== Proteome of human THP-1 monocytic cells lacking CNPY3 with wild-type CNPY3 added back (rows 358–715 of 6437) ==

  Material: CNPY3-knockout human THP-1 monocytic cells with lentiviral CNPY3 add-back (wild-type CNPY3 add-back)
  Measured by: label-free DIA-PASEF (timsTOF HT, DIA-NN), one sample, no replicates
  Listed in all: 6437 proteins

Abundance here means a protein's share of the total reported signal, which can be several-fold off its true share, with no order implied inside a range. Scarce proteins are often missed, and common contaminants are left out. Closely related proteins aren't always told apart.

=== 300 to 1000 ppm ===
  AARS1 [P49588]
  ACADM [P11310]
  ACAT1 [P24752]
  ACIN1 [Q9UKV3]
  ACO2 [Q99798]
  ACOT7 [O00154]
  ACTBL2 [Q562R1]
  ADSS2 [P30520]
  AHNAK [Q09666]
  AHSA1 [O95433]
  AIFM1 [O95831]
  AIP [O00170]
  AKR1A1 [P14550]
  AKR7A2 [O43488]
  ALDH9A1 [P49189]
  ALDOC [P09972]
  ALOX5AP [P20292]
  ANXA5 [P08758]
  APEX1 [P27695]
  API5 [Q9BZZ5]
  ARHGEF2 [Q92974]
  ARL8B [Q9NVJ2]
  ARPC3 [O15145]
  ASNS [P08243]
  ASS1 [P00966]
  ATP1A1 [P05023]
  ATP5F1C [P36542]
  ATP5F1D [P30049]
  ATP5F1E/ATP5F1EP2 [P56381]
  ATP5ME [P56385]
  ATP5PB [P24539]
  ATP5PF [P18859]
  B2M [P61769]
  BCAP31 [P51572]
  BLMH [Q13867]
  BUB3 [O43684]
  C1QBP [Q07021]
  CALM1/CALM2/CALM3 [P0DP23]
  CAND1 [Q86VP6]
  CAPG [P40121]
  CAPRIN1 [Q14444]
  CBX5 [P45973]
  CDC42 [P60953]
  CDK9 [P50750]
  CELF2 [O95319]
  CHD4 [Q14839]
  CLTA [P09496]
  CLTC [Q00610]
  CMPK1 [P30085]
  CNDP2 [Q96KP4]
  CNPY3 [Q9BT09]
  COMT [P21964]
  COPA [P53621]
  COX5A [P20674]
  COX6B1 [P14854]
  CPNE1 [Q99829]
  CSE1L [P55060]
  CSK [P41240]
  CYCS [P99999]
  CYRIB [Q9NUQ9]
  DARS1 [P14868]
  DBI [P07108]
  DDT [P30046]
  DDX17 [Q92841]
  DDX39B [Q13838]
  DDX6 [P26196]
  DECR1 [Q16698]
  DHX15 [O43143]
  DLST [P36957]
  DPY30 [Q9C005]
  ECHS1 [P30084]
  EFTUD2 [Q15029]
  EIF2S1 [P05198]
  EIF2S2 [P20042]
  EIF3A [Q14152]
  EIF3B [P55884]
  EIF3C [Q99613]
  EIF3E [P60228]
  EIF3H [O15372]
  EIF3L [Q9Y262]
  EIF4A1 [P60842]
  EIF4E [P06730]
  EIF4G1 [Q04637]
  EIF4H [Q15056]
  EIF5B [O60841]
  EMG1 [Q92979]
  EPRS1 [P07814]
  ERH [P84090]
  ESD [P10768]
  ETF1 [P62495]
  EWSR1 [Q01844]
  EZR [P15311]
  FABP5 [Q01469]
  FDPS [P14324]
  FEN1 [P39748]
  FERMT3 [Q86UX7]
  FH [P07954]
  FKBP4 [Q02790]
  FUBP1 [Q96AE4]
  G6PD [P11413]
  GARS1 [P41250]
  GART [P22102]
  GBE1 [Q04446]
  GDI2 [P50395]
  GLOD4 [Q9HC38]
  GPX1 [P07203]
  GRB2 [P62993]
  GRPEL1 [Q9HAV7]
  GSN [P06396]
  GSTM3 [P21266]
  H2AZ1/H2AZ2 [P0C0S5]
  H3C1/H3-3A/H3C15 [P68431]
  HADH [Q16836]
  HCLS1 [P14317]
  HDGF [P51858]
  HMGB3 [O15347]
  HMGN1 [P05114]
  HMGN2/HMGN3 [P05204]
  HNRNPH3 [P31942]
  HPRT1 [P00492]
  HSD17B10 [Q99714]
  HSPA1A/HSPA1B [P0DMV8]
  HSPA4 [P34932]
  HSPH1 [Q92598]
  HYOU1 [Q9Y4L1]
  IARS1 [P41252]
  IGF2BP3 [O00425]
  ILF2 [Q12905]
  IMMT [Q16891]
  INPP5D [Q92835]
  IQGAP1 [P46940]
  ITGA5 [P08648]
  ITGB1 [P05556]
  KARS1 [Q15046]
  KHDRBS1 [Q07666]
  LAMP1 [P11279]
  LARS1 [Q9P2J5]
  LASP1 [Q14847]
  LMAN1 [P49257]
  LMAN2 [Q12907]
  LMNB2 [Q03252]
  LONP1 [P36776]
  LRRC59 [Q96AG4]
  LSM8 [O95777]
  LUC7L2 [Q9Y383]
  LYPLA1 [O75608]
  MACROH2A1 [O75367]
  MAPRE1 [Q15691]
  MARS1 [P56192]
  MAT2A [P31153]
  MAT2B [Q9NZL9]
  MCM6 [Q14566]
  MCM7 [P33993]
  MRPL12 [P52815]
  MRTO4 [Q9UKD2]
  MTA2 [O94776]
  MTDH [Q86UE4]
  NACA [E9PAV3]
  NARS1 [O43776]
  NDUFA4 [O00483]
  NDUFB10 [O96000]
  NDUFS3 [O75489]
  NME2 [P22392]
  NOP2 [P46087]
  NOP56 [O00567]
  NSF [P46459]
  NUDT21 [O43809]
  NUP210 [Q8TEM1]
  NUP93 [Q8N1F7]
  PABPC1 [P11940]
  PABPN1/BCL2L2 [Q86U42]
  PAFAH1B2 [P68402]
  PAICS [P22234]
  PAK1/PAK2 [Q13153]
  PCMT1 [P22061]
  PCNP [Q8WW12]
  PDCD5 [O14737]
  PDIA4 [P13667]
  PFDN1 [O60925]
  PFDN2 [Q9UHV9]
  PFDN5 [Q99471]
  PGLS [O95336]
  PHYKPL [Q8IUZ5]
  PLD3 [Q8IV08]
  PLEK [P08567]
  PLIN3 [O60664]
  PNP [P00491]
  PPA1 [Q15181]
  PPA2 [Q9H2U2]
  PPIE [Q9UNP9]
  PPM1G [O15355]
  PPP2CB/PPP2CA [P62714]
  PPP2R1A [P30153]
  PRDX2 [P32119]
  PRKCSH [P14314]
  PRKDC [P78527]
  PRPF19 [Q9UMS4]
  PSMA2 [P25787]
  PSMA4 [P25789]
  PSMA5 [P28066]
  PSMA6 [P60900]
  PSMA7 [O14818]
  PSMB1 [P20618]
  PSMB2 [P49721]
  PSMB7 [Q99436]
  PSMB8 [P28062]
  PSMC2 [P35998]
  PSMC3 [P17980]
  PSMC5 [P62195]
  PSMD11 [O00231]
  PSMD12 [O00232]
  PSMD14 [O00487]
  PSMD6 [Q15008]
  PSME2 [Q9UL46]
  PSPC1 [Q8WXF1]
  PTPN6 [P29350]
  PUF60 [Q9UHX1]
  PYGL [P06737]
  RAB27A [P51159]
  RAB5B [P61020]
  RAB5C [P51148]
  RALY [Q9UKM9]
  RANBP1 [P43487]
  RARS1 [P54136]
  RBBP4 [Q09028]
  RBM14 [Q96PK6]
  RBM39 [Q14498]
  RBM47 [A0AV96]
  RBM8A [Q9Y5S9]
  RCC1 [P18754]
  RNPS1 [Q15287]
  RPL18A [Q02543]
  RPL19 [P84098]
  RPL3 [P39023]
  RPL37A [P61513]
  RPN2 [P04844]
  RPS17 [P08708]
  RPS24 [P62847]
  RPS27/RPS27L [P42677]
  RPS4Y1 [P22090]
  RRM1 [P23921]
  RSL1D1 [O76021]
  RTCB [Q9Y3I0]
  RUVBL2 [Q9Y230]
  S100A6 [P06703]
  SACM1L [Q9NTJ5]
  SARNP [P82979]
  SARS1 [P49591]
  SDHB [P21912]
  SEPTIN2 [Q15019]
  SEPTIN7 [Q16181]
  SERPINB6 [P35237]
  SF3B2 [Q13435]
  SF3B3 [Q15393]
  SH3BGRL [O75368]
  SH3BGRL3 [Q9H299]
  SLC1A5 [Q15758]
  SLC25A1 [P53007]
  SLC3A2 [P08195]
  SND1 [Q7KZF4]
  SNRNP70 [P08621]
  SNRPA1 [P09661]
  SNRPD2 [P62316]
  SNX5 [Q9Y5X3]
  SRP14 [P37108]
  SRP68 [Q9UHB9]
  SRSF9 [Q13242]
  SSR4 [P51571]
  SSRP1 [Q08945]
  ST13 [P50502]
  STOML2 [Q9UJZ1]
  STRAP [Q9Y3F4]
  SUPT16H [Q9Y5B9]
  TARDBP [Q13148]
  TCEA1 [P23193]
  TECR [Q9NZ01]
  TFRC [P02786]
  THRAP3 [Q9Y2W1]
  TIMM13 [Q9Y5L4]
  TLN1 [Q9Y490]
  TMA7 [Q9Y2S6]
  TMED9 [Q9BVK6]
  TMX1 [Q9H3N1]
  TOMM40 [O96008]
  TOP1 [P11387]
  TPD52L2 [O43399]
  TRA2B [P62995]
  TRAP1 [Q12931]
  TSPO [P30536]
  TUBB4B/TUBB2A [P68371]
  TXNDC17 [Q9BRA2]
  TXNDC5 [Q8NBS9]
  TXNL1 [O43396]
  UBE2L3 [P68036]
  UBE2M [P61081]
  UBE2V1 [Q13404]
  UFM1 [P61960]
  UGGT1 [Q9NYU2]
  UGP2 [Q16851]
  UQCRB [P14927]
  USP5 [P45974]
  VAMP8 [Q9BV40]
  VAPA [Q9P0L0]
  VARS1 [P26640]
  VDAC3 [Q9Y277]
  VRK1 [Q99986]
  YARS1 [P54577]
  YWHAQ [P27348]
  ZYX [Q15942]

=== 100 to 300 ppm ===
  ACP1 [P24666]
  AIMP2 [Q13155]
  ATP6V1E1 [P36543]
  BANF1 [O75531]
  BTF3L4 [Q96K17]
  CNN2 [Q99439]
  CSTB [P04080]
  DAZAP1 [Q96EP5]
  DEK [P35659]
  DYNC1H1 [Q14204]
  EIF1AY/EIF1AX [O14602]
  EIF4B [P23588]
  ESYT1 [Q9BSJ8]
  ETFA [P13804]
  FCER1G [P30273]
  GLRX3 [O76003]
  GMPS [P49915]
  HARS1 [P12081]
  HNRNPH2 [P55795]
  MYL12B/MYL12A [O14950]
  NDUFS1 [P28331]
  NMT1 [P30419]
  NSUN2 [Q08J23]
  PDCD6IP [Q8WUM4]
  PGM2 [Q96G03]
  PPP1CA [P62136]
  PSMB6 [P28072]
  RAB1A [P62820]
  RAB35 [Q15286]
  RPL36AL [Q969Q0]
  RPS29 [P62273]
  SAE1 [Q9UBE0]
  SCAF11 [Q99590]
  SEC22B [O75396]
  SEC61A1 [P61619]
  SERPINB1 [P30740]
  SLC25A5 [P05141]
  SLC2A1 [P11166]
  SPCS2 [Q15005]
  SQOR [Q9Y6N5]
  SRSF5 [Q13243]
  STT3A [P46977]
  TARS1 [P26639]
  TIPRL [O75663]
  TNPO1 [Q92973]
  U2AF2 [P26368]
  UBA1 [P22314]
  WDR77 [Q9BQA1]
  XRN2 [Q9H0D6]